Equus caballus APOC3, Apolipoprotein C-III

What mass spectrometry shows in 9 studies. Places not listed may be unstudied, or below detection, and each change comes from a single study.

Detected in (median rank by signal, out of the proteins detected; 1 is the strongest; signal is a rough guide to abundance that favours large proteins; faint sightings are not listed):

blood serum — #25 of 66 (1 study)
blood plasma — #46 of 130 (1 study)
synovial fluid — #130 of 670 (1 study)
deep digital flexor tendon — #660 of 3900 (1 study)
endometrium — #850 of 2000 (1 study)
left atrium — #1100 of 3100 (1 study)
right atrium — #1400 of 3000 (1 study)
articular cartilage — #1500 of 3000 (1 study)
superficial digital flexor tendon — #2000 of 4600 (1 study)
common digital extensor tendon — #2500 of 3800 (1 study)

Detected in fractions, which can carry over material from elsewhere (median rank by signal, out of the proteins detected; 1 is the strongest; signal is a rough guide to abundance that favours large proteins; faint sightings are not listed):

blood plasma, depleted of abundant proteins — #46 of 930 (1 study)
synovial fluid, depleted of abundant proteins — #66 of 280 (1 study)

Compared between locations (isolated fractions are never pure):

Equus caballus | deep digital flexor tendon vs common digital extensor tendon | 5.3× higher (n=19)